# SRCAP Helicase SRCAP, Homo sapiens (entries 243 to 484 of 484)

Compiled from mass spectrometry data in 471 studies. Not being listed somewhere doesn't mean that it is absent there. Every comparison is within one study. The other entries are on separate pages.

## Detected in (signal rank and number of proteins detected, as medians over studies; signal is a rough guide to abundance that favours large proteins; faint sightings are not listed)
* peripheral blood leukemia cells; rank 3700 of 5600 (2 studies, 3500 to 3800)
* VCaP cells; rank 4100 of 7100 (1 study)
* prostate cancer cells; rank 4500 of 8400 (2 studies, 4400 to 4700)
* LNCaP cells; rank 4300 of 7600 (2 studies, 3500 to 5200)
* monocyte-derived macrophages; rank 3800 of 5700 (1 study)
* SW480 cells; rank 4100 of 6700 (6 studies, 3300 to 4700)
* induced neurons; rank 4400 of 7600 (3 studies, 3100 to 4800)
* iPSC-derived astrocytes; rank 4200 of 6900 (2 studies, 4100 to 4200)
* SCaBER cells; rank 3700 of 5400 (1 study)
* MCF10A cells; rank 4300 of 7300 (4 studies, 3700 to 5800)
* adrenal gland; rank 4200 of 6900 (2 studies, 4000 to 4400)
* dermal microvascular endothelial cells; rank 4100 of 6700 (2 studies, 4000 to 4200)
* MCF7 and T47D cells; rank 4400 of 7400 (1 study)
* LS174T cells; rank 4000 of 6000 (1 study)
* Merkel cell carcinoma xenograft tumor (Homo sapiens with Mus musculus); rank 5300 of 11000 (1 study)
* SW1990 cells; rank 4300 of 7000 (1 study)
* lentoid bodies; rank 4800 of 8700 (1 study)
* aortic endothelial cells; rank 4800 of 8600 (1 study)
* liver metastasis; rank 4300 of 7000 (1 study)
* tumor; rank 4100 of 6200 (1 study)
* A549-ACE2 cells; rank 3900 of 5700 (1 study)
* brain endothelial cells; rank 4800 of 8500 (1 study)
* articular chondrocytes; rank 4400 of 7200 (1 study)
* NCI-H1975 cells; rank 4600 of 7900 (1 study)
* HMy2.C1R cells; rank 4600 of 7700 (1 study)
* prostate cancer organoids; rank 4400 of 7100 (1 study)
* MEG-01 cells; rank 4500 of 7300 (2 studies, 4200 to 4800)
* exocrine pancreas; rank 4300 of 6700 (1 study)
* A549-ACE2 cells (Homo sapiens with Severe acute respiratory syndrome coronavirus 2); rank 4000 of 5700 (1 study)
* lung endothelial cells; rank 4900 of 8500 (1 study)
* COR-L24 cells; rank 4900 of 8500 (1 study)
* kidney endothelial cells; rank 4900 of 8500 (1 study)
* bone marrow mesenchymal stromal cells; rank 4100 of 5800 (1 study)
* A431 cells; rank 4700 of 8000 (2 studies)
* OV81.2 cells; rank 4500 of 7200 (1 study)
* VL-17A cells; rank 4200 of 6100 (1 study)
* DLD-1 cells; rank 5100 of 8900 (3 studies, 4500 to 5500)
* WM239A cells; rank 4500 of 7100 (1 study)
* SK-MEL-2 cells; rank 4300 of 6600 (1 study)
* PANC-1 cells; rank 4500 of 7200 (4 studies, 3000 to 5400)
* hTERT RPE-1 cells; rank 4700 of 7800 (2 studies, 3800 to 5700)
* DAOY cells; rank 4500 of 7000 (1 study)
* HUVEC; rank 5100 of 8900 (2 studies, 4500 to 5700)
* colon goblet cells; rank 4400 of 6800 (1 study)
* SK-MEL-147 cells; rank 4900 of 8000 (1 study)
* H460 cells; rank 4400 of 6500 (1 study)
* BLM cells; rank 4800 of 7700 (1 study)
* NCI-H2030 cells; rank 4900 of 7900 (1 study)
* liver endothelial cells; rank 5000 of 8400 (1 study)
* mesangial cells; rank 4600 of 6800 (1 study)
* blood outgrowth endothelial cells; rank 5000 of 8300 (1 study)
* neural stem cells; rank 5100 of 8400 (2 studies, 3700 to 6400)
* EBC-1 cells; rank 4700 of 7100 (1 study)
* metastatic pancreatic ductal adenocarcinoma tumor; rank 4700 of 7000 (1 study)
* MelJuSo cells; rank 4600 of 6700 (1 study)
* pancreatic neuroendocrine neoplasm; rank 4700 of 7000 (1 study)
* cardiac endothelial cells; rank 5200 of 8400 (1 study)
* pancreatic tumor; rank 5000 of 7600 (1 study)
* retinal pigment epithelium; rank 4800 of 7100 (1 study)
* pancreatic islets; rank 4800 of 6900 (1 study)
* LPS141 cells; rank 5400 of 8200 (1 study)
* mobilized peripheral blood CD34+ cells; rank 5400 of 8300 (1 study)
* iPSC-derived macrophages; rank 5700 of 9100 (1 study)
* endothelial colony forming cells; rank 5500 of 8300 (1 study)
* colon organoids; rank 5200 of 7500 (1 study)
* iPSC-derived dopaminergic neurons; rank 5700 of 8800 (1 study)
* leukemic stem/progenitor cells; rank 5400 of 7800 (1 study)
* head and neck squamous cell carcinoma tumor; rank 6200 of 9200 (1 study)

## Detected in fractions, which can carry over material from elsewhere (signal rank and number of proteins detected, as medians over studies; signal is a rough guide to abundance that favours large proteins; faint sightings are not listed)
* RPMI 8226 cells, cell surface; rank 120 of 3400 (1 study)
* AMO-1 cells, cell surface; rank 150 of 3300 (1 study)
* brain microvascular endothelial cells, culture medium; rank 140 of 1700 (1 study)
* Huh7 cells, nucleus; rank 300 of 4200 (1 study)
* HEK293 cells, chromatin; rank 470 of 4500 (1 study)
* HEK293 cells, Sarkosyl-soluble fraction; rank 580 of 3300 (1 study)
* RPE1 cells, chromatin; rank 720 of 4600 (1 study)
* RS4;11 cells, cell surface; rank 530 of 2400 (1 study)
* HEK293F cells, nucleus; rank 970 of 5100 (1 study)
* ARH-77 cells, cell surface; rank 700 of 2500 (1 study)
* HEK293 cells, polysome fractions 11-20; rank 680 of 2300 (1 study)
* fibroblasts, nucleus (Homo sapiens with Murine respirovirus); rank 1300 of 6600 (1 study)
* fibroblasts, nucleus; rank 1400 of 6600 (1 study)
* HCT116 cells, nucleus; rank 1200 of 4700 (1 study)

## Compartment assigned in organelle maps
* nucleus, including speckles; HCC827 cells, MCF7 cells, NCI-H322 cells, U251 cells
* chromatin; U2OS cells, A549 cells

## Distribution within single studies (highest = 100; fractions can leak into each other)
* ME-1 cells 100, SD-1 cells 98, PL-21 cells 85, EOL-1 cells 79, down to Kasumi-1 cells 33
* HPB-ALL cells 100, P12-ICHIKAWA cells 62, NALL-1 cells 60, COG-LL-402h cells 59, down to CCRF-HSB-2 cells 37
* KYSE-270 cells 100, TT cells 83, SU.86.86 cells 79, COR-L24 cells 10
* HEK293T cells 100, SK-N-AS cells 51, CAL-33 cells 46, Jurkat cells 35
* vertebra 100, skull 56, pelvis 49
* HEK293T cells 100, HCT116 cells 50, RPE1 cells 43, U2OS cells 41
* MIA PaCa-2 cells 100, PANC-1 cells 70, AsPC-1 cells 69, Panc 10.05 cells 47, down to SW1990 cells 32
* GIN31 cells 100, GIN28 cells 78, GIN8 cells 76, astrocytes 39
* fractions of neural stem cells: nucleus 100, whole 8, cytosol 6
* fractions of HEK293T cells: REEP5-positive ER membrane vesicles 100, whole 49, microsomes 38

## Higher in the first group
* chronic heat stress 39 °C for 1 day vs 37 °C, wild type — human HEK293T cells — 1.5x (n=3)
* cPDS vs untreated — human HEK293T cells — 1.5x (n=5)
* 50 µM mitragynine (24 h) vs DMSO vehicle — human HT-29 colorectal adenocarcinoma cells — 1.6x (n=5)
* iPSC 201B7 vs parental dermal fibroblasts — human induced pluripotent stem cells 201B7 vs human dermal fibroblasts HDF1388 in culture — 3.3x (n=3)
* day 60 vs day 5 of maturation, wild type — human iPSC-derived cardiomyocytes — 3.8x (n=3)
* day 5 vs day 3 of doxycycline-induced NGN3 differentiation — human NGN3-inducible iPSC-derived neurons (NGN3m line) differentiated in culture — 3.1x (n=3)
* day 7 of differentiation vs day 0 iPSCs — human Ff-I01 iPSCs differentiated into hepatocyte-like cells in 2D culture — 1.9x (n=3)
* day 9 of differentiation vs day 0 iPSCs — human Ff-I01 iPSCs differentiated into hepatocyte-like cells in 2D culture — 1.6x (n=3)
* chronic BRAF-inhibitor resistant vs parental, both DMSO-treated — human K029A melanoma cells — 1.9x (n=3)
* differentiation day 1 (24 h) vs proliferating myoblasts (day -1) — immortalized human KM155C25 skeletal muscle satellite cells — 1.3x (n=3)
* radioresistant vs parental (radiosensitive) — human MDA-MB-231 triple-negative breast cancer cells — 18x (n=3)
* TA shRNA knockdown vs wild type (10 days) — human MKL-1 Merkel cell carcinoma cells — 2.3x (n=3)
* day 8 vs day 0 of neuronal induction, 3D culture — human ReNcell neural stem cells differentiated into neurons — 1.4x (n=2)
* day 18 vs day 0 of neuronal induction, 3D culture — human ReNcell neural stem cells differentiated into neurons — 1.5x (n=2)

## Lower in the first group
* EBV infection (4 days) vs uninfected — primary B cells isolated from human peripheral blood and cultured — 1.4x (n=3)
* EBV infection (7 days) vs uninfected — primary B cells isolated from human peripheral blood and cultured — 1.4x (n=3)
* EBV infection (14 days) vs uninfected — primary B cells isolated from human peripheral blood and cultured — 1.5x (n=3)
* EBV infection (28 days) vs uninfected — primary B cells isolated from human peripheral blood and cultured — 1.5x (n=3)
* 5 µM FRB44 vs untreated — patient-derived GNS166 glioma stem cells cultured as adherent neural stem cell cultures — 1.6x (n=4)
* 5 µM FRB56 vs untreated — patient-derived GNS166 glioma stem cells cultured as adherent neural stem cell cultures — 1.7x (n=4)
* gefitinib-resistant HCC827/GR vs parental HCC827 — human HCC827 lung adenocarcinoma cells — 2.1x (n=3)
* indisulam (24 h) vs DMSO — human HCT116 cells — 2.2x (n=6)
* AAV5 triple transfection (72 h) vs mock transfection — human FreeStyle 293-F (HEK293) suspension cells — 2x (n=3)
* cysteine-free medium vs complete medium (24 h) — human HEK293T cells — 1.7x (n=4)
* LYSET knockout vs wild type — lysosomes purified from human HEK293T cells — 2.3x (n=3)
* venetoclax-azacitidine resistant subline vs parental — human HL-60 acute myeloid leukemia cells — 2.2x (n=4)
* day 2 vs day 0 of neuronal differentiation — H9 human embryonic stem cells differentiating into induced neurons by NGN2 induction — 1.4x (n=2)
* day 4 vs day 0 of neuronal differentiation — H9 human embryonic stem cells differentiating into induced neurons by NGN2 induction — 1.5x (n=2)
* day 6 vs day 0 of neuronal differentiation — H9 human embryonic stem cells differentiating into induced neurons by NGN2 induction — 1.5x (n=2)
* iPSC-derived endothelial cells (day 21) vs undifferentiated iPSCs — human iPSC-derived endothelial cells vs human induced pluripotent stem cells — 2.5x (n=3)
* day 14 of neuronal differentiation vs undifferentiated iPSCs — human KOLF2.1J iPSCs differentiated into neurons in culture — 1.6x (n=5)
* day 21 of neuronal differentiation vs undifferentiated iPSCs — human KOLF2.1J iPSCs differentiated into neurons in culture — 2.2x (n=5)
* day 28 of neuronal differentiation vs undifferentiated iPSCs — human KOLF2.1J iPSCs differentiated into neurons in culture — 2.5x (n=5)
* LNCaP prostate cancer cells vs benign RWPE-1 cells, both in MEM — human LNCaP prostate cancer cells vs human RWPE-1 benign prostate epithelial cells — 1.9x (n=3)
* STARD7 shRNA knockdown vs control shRNA — human MCF7 breast cancer cells — 3x (n=3)
* palbociclib (7 days) vs DMSO, in serum-containing medium — human MDA-MB-231 breast cancer cells — 1.8x (n=2)
* palbociclib (7 days) vs DMSO, serum-free medium for the last 24 h — human MDA-MB-231 breast cancer cells — 1.7x (n=3)
* PC3 prostate cancer cells vs benign RWPE-1 cells, both in MEM — human PC3 prostate cancer cells vs human RWPE-1 benign prostate epithelial cells — 1.5x (n=3)
* day 18 vs day 0 of neuronal induction, 2D culture — human ReNcell neural stem cells differentiated into neurons — 1.4x (n=2)
* miR-143 mimic vs scrambled control miRNA — primary human retinal endothelial cells — 2x (n=4)
* FT671 vs DMSO, undifferentiated — human SH-SY5Y neuroblastoma cells — 2.2x (n=3)
* MZ1-resistant vs parental — human SUM159 breast cancer cells — 1.5x (n=4)
* reconditioning with whole blood vs decellularized — tissue-engineered human veins — 1.6x (n=15)

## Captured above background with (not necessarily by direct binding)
* PU.1 ΔQ-BirA vs NLS-BirA — BirA fusion streptavidin pull-downs from human CTV-1 cells — 6.5x (n=3)
* RAF1 catalytic domain-TurboID vs GFP-TurboID, both in full medium — streptavidin pull-downs of biotinylated proteins from human cells with doxycycline-inducible TurboID fusions — 2.5x (n=3)
* RAF1 catalytic domain-TurboID vs GFP-TurboID, both amino acid starved for 30 min — streptavidin pull-downs of biotinylated proteins from human cells with doxycycline-inducible TurboID fusions — 2.3x (n=3)
* guanidine-extracted ECM-enriched fraction vs tissue lysis buffer soluble fraction — engineered vascular tissues (fibrin-based 3D hydrogels) from primary human aortic smooth muscle cells, deglycosylated — 5.7x (n=7)
* BirA*-CAPAM pull-down vs BirA* alone — streptavidin BioID pull-downs from human HEK293 T-REx Flp-In cells — 3.8x (n=3)
* METTL3-BirA* (C-terminal) pull-down vs BirA* alone — streptavidin BioID pull-downs from human HEK293 T-REx Flp-In cells — 3.9x (n=4)
* METTL3-BirA* (C-terminal) pull-down vs NLS-BirA* — streptavidin BioID pull-downs from human HEK293 T-REx Flp-In cells — 2.6x (n=4)
* BirA*-METTL3 (N-terminal) pull-down vs BirA* alone — streptavidin BioID pull-downs from human HEK293 T-REx Flp-In cells — 2.6x (n=4)
* BirA-ADAR1 p110 EAA mutant vs BirA-GFP, both interferon alpha 2a treated — BioID proximity-labeling pull-downs from human Flp-In T-REx 293 cells — quantified only in p110 EAA IFN (n=3)
* BirA-ADAR1 p110 EAA mutant vs BirA-GFP, both poly(I:C) treated — BioID proximity-labeling pull-downs from human Flp-In T-REx 293 cells — quantified only in p110 EAA poly(I:C) (n=3)
* IQGAP3 promoter region 1 DNA pull-down vs control pull-down — biotinylated DNA pull-downs from nuclear extracts of human glioblastoma stem cells — 53x (n=2)
* BioID2-RPA3 pull-down vs parental cells without bait, untreated — streptavidin pull-downs of biotinylated proteins from human HEK293 Flp-In T-REx cells — quantified only in RPA3 untreated (n=3)
* BirA*Flag-tLT330 pull-down vs BirA*Flag alone — streptavidin pull-downs from human HEK293 cells — 4.3x (n=3)
* GlcNAz labeling vs no GlcNAz — GlcNAz click-chemistry pull-downs from human HEK293T cells — 12x (n=3)
* BirA*-CoREST1 pull-down vs BirA*-NLS — streptavidin pull-downs from human HEK293T cells transiently expressing BirA* fusion proteins — 2.4x (n=3)
* N-terminal BirA-PAX3-FOXO1 proximity labelling vs BirA alone — streptavidin pull-downs of biotinylated proteins from human HEK293T cells — 5x (n=4)
* C-terminal BirA-PAX3-FOXO1 proximity labelling vs BirA alone — streptavidin pull-downs of biotinylated proteins from human HEK293T cells — 8.4x (n=4)
* APEX2-SEC13 vs APEX2 alone, in TECPR2 mutant cells — human 293T cells expressing APEX2 alone or APEX2-tagged ER exit site components — quantified only in MUT SEC13 (n=4)
* TurboID-FOXD1 pull-down vs TurboID alone — streptavidin pull-downs from human 293T cells expressing TurboID — 7.1x (n=3)
* TurboID-FOXI1 pull-down vs TurboID alone — streptavidin pull-downs from human 293T cells expressing TurboID — quantified only in FOXI1 bait (n=3)
* TRMT112-BirA* pull-down vs eGFP-BirA* — BioID streptavidin pull-downs from human HEK293T cells — quantified only in TRMT112 WT (n=5)
* nucleosome pull-down vs empty beads — streptavidin-bead pull-downs from human HEK293T cell lysate — quantified only in nucleosome (n=3)
* chromatosome (unmodified H1.2) pull-down vs empty beads — streptavidin-bead pull-downs from human HEK293T cell lysate — quantified only in chromatosome unmodified (n=3)
* ZNF746 miniTurbo pull-down (DMSO) vs NLS-miniTurbo control — streptavidin pull-downs of biotinylated proteins from human HEK293T cells expressing miniTurbo fusions — quantified only in ZNF746 DMSO (n=3)
* APEX2-lamin A fusion vs free APEX2 — streptavidin pull-downs of biotinylated proteins from live human HEK293T cells expressing APEX2 constructs — 2.1x (n=4)
* RPS18-9xFLAG pull-down vs parental HEK293T pull-down — anti-FLAG pull-downs from human HEK293T cells — 2.4x (n=4)
* ERα-Flag BAR without doxycycline vs with doxycycline (ERα-Flag silenced) — anti-Flag BAR pull-downs from human MCF7-Tet-Off cells with inducible ERα-Flag — 4.4x (n=3)
* UVC-irradiated EdU-labelled vs non-irradiated EdU-labelled — anti-EdU/streptavidin pull-downs of repaired chromatin from hTert-immortalised human skin fibroblasts — 4.2x (n=3)
* TurboID-TAp53β pull-down vs TurboID alone — streptavidin pull-downs from human U2OS Flp-In T-REx cells expressing TurboID fusions, induced with tetracycline for 24 h — 4.9x (n=3)
* TurboID-TAp53γ pull-down vs TurboID alone — streptavidin pull-downs from human U2OS Flp-In T-REx cells expressing TurboID fusions, induced with tetracycline for 24 h — 3.3x (n=3)
* TurboID-Δ133p53α pull-down vs TurboID alone — streptavidin pull-downs from human U2OS Flp-In T-REx cells expressing TurboID fusions, induced with tetracycline for 24 h — 3.1x (n=3)
* TurboID-Δ133p53β pull-down vs TurboID alone — streptavidin pull-downs from human U2OS Flp-In T-REx cells expressing TurboID fusions, induced with tetracycline for 24 h — 4.3x (n=3)

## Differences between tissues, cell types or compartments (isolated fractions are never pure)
* nucleus vs cytosol, resting cells — Homo sapiens CD4+ T cells — 12x higher (n=3)
* nuclear vs cytoplasmic fraction, mock-infected — Homo sapiens foreskin fibroblasts — quantified only in Nucleus mock (n=3)
* nuclear fraction vs cytoplasmic fraction — Homo sapiens HEK293F cells — 15x higher (n=4)
* microsomes vs cell lysate — human HEK293T cells expressing cleavable epitope-tagged REEP5 — 1.4x lower (n=3)
* microsomes vs cell lysate — human HEK293T cells expressing cleavable epitope-tagged SEC61b — 1.4x lower (n=3)
* HT-29 cells vs iPSCs — Homo sapiens — 1.4x higher (n=3)
* nucleus vs whole cell input — human neural stem cells — 10x higher (n=4)
* nucleus vs cytosol — human neural stem cells — 14x higher (n=4)
* skull vs vertebra — Homo sapiens — 1.8x lower (n=15)

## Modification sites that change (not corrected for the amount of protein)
* K3153 acetylation (Q6ZRS2): MS-275 (3 µM, 24 h) vs untreated — human HAP1 cells — 1.8x higher (n=3)
* K3153 acetylation (Q6ZRS2): HDAC3 knockout with catalytically inactive HDAC3 vs wild type — human HAP1 cells — 1.5x higher (n=3)
* S1117 phosphorylation (Q6ZRS2): 10% serum (10 min) vs untreated — human MIA PaCa-2 cells — 19x lower (n=4)
* S1600 phosphorylation (A0A0A0MS59): kinase-dead DYRK1A(K188R)-SFB vs wild-type DYRK1A-SFB overexpression — human RPE-1 retinal pigment epithelial cells — 1.4x lower (n=4)
* S1859 phosphorylation (Q6ZRS2): USP7 inhibitor (4 h) vs untreated — human retinal pigment epithelial cells — 1.3x lower (n=2)
* S1859 phosphorylation (Q6ZRS2): okadaic acid vs untreated — human retinal pigment epithelial cells — 1.3x lower (n=3)
* S1882 phosphorylation (Q6ZRS2): copanlisib plus subasumstat (24 h) vs vehicle control (24 h) — human pancreatic ductal adenocarcinoma cells — 1.7x higher (n=3)
* S2171 phosphorylation (A0A0A0MS59): DYRK1A(WT)-SFB overexpression vs parental — human RPE-1 retinal pigment epithelial cells — 1.9x lower (n=4)
* S2171 phosphorylation (A0A0A0MS59): kinase-dead DYRK1A(K188R)-SFB vs wild-type DYRK1A-SFB overexpression — human RPE-1 retinal pigment epithelial cells — 1.5x higher (n=4)
* S2466 phosphorylation (A0A0A0MS59): VEGFA (15 min) vs untreated — human coronary artery endothelial cells in culture — quantified only in VEGFA 15 min (n=4)
* S2466 phosphorylation (A0A0A0MS59): SCF (8 min) vs untreated — human skin-derived mast cells cultured from skin — quantified only in SCF 8 min (n=3)
* S2466 phosphorylation (A0A0A0MS59): SCF (30 min) vs untreated — human skin-derived mast cells cultured from skin — quantified only in SCF 30 min (n=3)
* S2466 phosphorylation (A0A0A0MS59): SCF (8 min) vs untreated — human skin-derived mast cells cultured from foreskin tissue — quantified only in SCF 8 min (n=3)
* S2466 phosphorylation (A0A0A0MS59): SCF (30 min) vs untreated — human skin-derived mast cells cultured from foreskin tissue — quantified only in SCF 30 min (n=3)
* S250 phosphorylation (Q6ZRS2): 10% serum (10 min) vs untreated — human HaCaT cells — 10x higher (n=4)
* S2610 phosphorylation (A0A0A0MS59): 4 days vs 0 min of differentiation — human pluripotent stem cells differentiating into cerebral organoids — 1.4x higher (n=4)
* S2715 phosphorylation (Q6ZRS2): 30 min anti-IgM stimulation vs unstimulated, both with DMSO solvent — human BL-2 Burkitt lymphoma cells — 1.5x lower (n=2)
* S2725 phosphorylation (Q6ZRS2): HBSS starvation (1 h) vs fed DMEM — human A549 cells — 7.1x higher (n=6)
* S2725 phosphorylation (Q6ZRS2): 30 min anti-IgM stimulation vs unstimulated, both with DMSO solvent — human BL-2 Burkitt lymphoma cells — 5.6x higher (n=2)
* S2725 phosphorylation (Q6ZRS2): 10% serum (10 min) vs untreated — human DLD-1 cells — 15x higher (n=4)
* S2725 phosphorylation (Q6ZRS2): 10% serum (10 min) vs untreated — human HaCaT cells — 190x higher (n=4)
* S2725 phosphorylation (Q6ZRS2): 10% serum (10 min) vs untreated — human MIA PaCa-2 cells — 2.1x higher (n=4)
* S2725 phosphorylation (Q6ZRS2): vvDD-IL2 vaccinia virus infection vs mock — human PANC-1 pancreatic carcinoma cells — 1.7x higher (n=4)
* S2757 phosphorylation (A0A0A0MS59): SCF (8 min) vs untreated — human skin-derived mast cells cultured from skin — 2.8x lower (n=3)
* S2757 phosphorylation (A0A0A0MS59): SCF (30 min) vs untreated — human skin-derived mast cells cultured from skin — 2.1x lower (n=3)
* S2757 phosphorylation (A0A0A0MS59): SCF (8 min) vs untreated — human skin-derived mast cells cultured from foreskin tissue — 2.8x lower (n=3)
* S2757 phosphorylation (A0A0A0MS59): SCF (30 min) vs untreated — human skin-derived mast cells cultured from foreskin tissue — 2.1x lower (n=3)
* S2787 phosphorylation (Q6ZRS2): SARS-CoV-2 infection (24 h) vs mock — human A549-ACE2 cells — 3.1x lower (n=3)
* S2787 phosphorylation (Q6ZRS2): cisplatin for 24 h vs untreated, V5-CT45 cells — human OVCAR5 ovarian cancer cells — 2.1x higher (n=4)
* S2787 phosphorylation (Q6ZRS2): additional 10% serum (10 min) vs untreated — human SU-DHL-4 cells — 15x lower (n=4)
* S2840 phosphorylation (Q6ZRS2): trametinib (1 µM, 2 h) vs DMSO — human WM239a melanoma cells stably expressing BRAF V600E — 6.7x lower (n=4)
* S2869 phosphorylation (Q6ZRS2): MRTX1257 (72 h) vs DMSO — human NCI-H358 lung cancer cells — 1.3x lower (n=4)
* S2889 phosphorylation (A0A0A0MS59): DYRK1A(WT)-SFB overexpression vs parental — human RPE-1 retinal pigment epithelial cells — 2.8x lower (n=4)
* S2889 phosphorylation (A0A0A0MS59): kinase-dead DYRK1A(K188R)-SFB vs wild-type DYRK1A-SFB overexpression — human RPE-1 retinal pigment epithelial cells — 2.4x higher (n=4)
* S3001 phosphorylation (Q6ZRS2): 10% serum (10 min) vs untreated — human DLD-1 cells — 1.9x lower (n=4)
* S3016 phosphorylation (Q6ZRS2): activation for 6 h vs unstimulated — human Jurkat T cells — 2x higher (n=3)
* S3016 phosphorylation (Q6ZRS2): 10% serum (10 min) vs untreated — human ML-1 cells — 1.8x lower (n=4)
* S3148 phosphorylation (Q6ZRS2): MRTX1257 (24 h) vs DMSO — human NCI-H358 lung cancer cells — 1.7x lower (n=4)
* S3148 phosphorylation (Q6ZRS2): USP7 inhibitor (2 h) vs untreated — human retinal pigment epithelial cells — 1.4x lower (n=3)
* S3148 phosphorylation (Q6ZRS2): USP7 inhibitor (4 h) vs untreated — human retinal pigment epithelial cells — 1.4x lower (n=2)
* S3148 phosphorylation (Q6ZRS2): okadaic acid vs untreated — human retinal pigment epithelial cells — 1.4x lower (n=3)
* S3148 phosphorylation (Q6ZRS2): LB-100 (4 µM, 12 h) vs untreated — human SW-480 colorectal adenocarcinoma cells — 1.7x lower (n=4)
* S371 phosphorylation (A0A0A0MS59): SCF (30 min) vs untreated — human skin-derived mast cells cultured from skin — 2.6x lower (n=3)
* S371 phosphorylation (A0A0A0MS59): SCF (30 min) vs untreated — human skin-derived mast cells cultured from foreskin tissue — 2.6x lower (n=3)
* S562 phosphorylation (Q6ZRS2): cisplatin for 24 h vs untreated, V5-CT45 cells — human OVCAR5 ovarian cancer cells — 4.4x higher (n=4)
* S568 phosphorylation (Q6ZRS2): 10% serum (10 min) vs untreated — human BT-474 cells — 1.5x lower (n=4)
* S568 phosphorylation (Q6ZRS2): 10% serum (10 min) vs untreated — human DLD-1 cells — 2.4x lower (n=4)
* S568 phosphorylation (Q6ZRS2): cisplatin for 24 h vs untreated, V5 control cells — human OVCAR5 ovarian cancer cells — 4.6x higher (n=4)
* S568 phosphorylation (Q6ZRS2): cisplatin for 24 h vs untreated, V5-CT45 cells — human OVCAR5 ovarian cancer cells — 4.5x higher (n=4)
* S568 phosphorylation (Q6ZRS2): DYRK1B-SFB overexpression (doxycycline, 36 h) vs DYRK1B control line — human RPE1 epithelial cells — 2.5x lower (n=2)
* S77 phosphorylation (A0A0A0MS59): kinase-dead DYRK1A(K188R)-SFB vs wild-type DYRK1A-SFB overexpression — human RPE-1 retinal pigment epithelial cells — 1.3x lower (n=4)
* T2682 phosphorylation (Q6ZRS2): 10% serum (10 min) vs untreated — human ML-1 cells — 3x higher (n=4)
* T2724 phosphorylation (Q6ZRS2): 30 min anti-IgM stimulation vs unstimulated, both with DMSO solvent — human BL-2 Burkitt lymphoma cells — 2.7x higher (n=2)
* T2724 phosphorylation (Q6ZRS2): MRTX1257 (24 h) vs DMSO — human NCI-H358 lung cancer cells — 1.4x lower (n=4)
* T2724 phosphorylation (Q6ZRS2): glucagon vs vehicle — human hepatocellular carcinoma cells, phosphopeptide-enriched — 5.6x higher (n=4)
* T572 phosphorylation (Q6ZRS2): 30 min anti-IgM stimulation vs unstimulated, both with DMSO solvent — human BL-2 Burkitt lymphoma cells — 1.4x higher (n=2)
* T572 phosphorylation (Q6ZRS2): 10% serum (10 min) vs untreated — human BT-474 cells — 2.5x higher (n=4)
* T572 phosphorylation (Q6ZRS2): 10% serum (10 min) vs untreated — human cardiac myocytes (HCM) in culture — 10x higher (n=4)
* T572 phosphorylation (Q6ZRS2): 10% serum (10 min) vs untreated — human DLD-1 cells — 2.7x higher (n=4)
* T572 phosphorylation (Q6ZRS2): 10% serum (10 min) vs untreated — human HepG2 cells — 2x higher (n=4)
* T572 phosphorylation (Q6ZRS2): 10% serum (10 min) vs untreated — human MIA PaCa-2 cells — 2x higher (n=4)
* T572 phosphorylation (Q6ZRS2): 10% serum (10 min) vs untreated — human ML-1 cells — 5x higher (n=4)
* T572 phosphorylation (Q6ZRS2): cisplatin for 24 h vs untreated, V5 control cells — human OVCAR5 ovarian cancer cells — 4.9x higher (n=4)
* T572 phosphorylation (Q6ZRS2): cisplatin for 24 h vs untreated, V5-CT45 cells — human OVCAR5 ovarian cancer cells — 4.8x higher (n=4)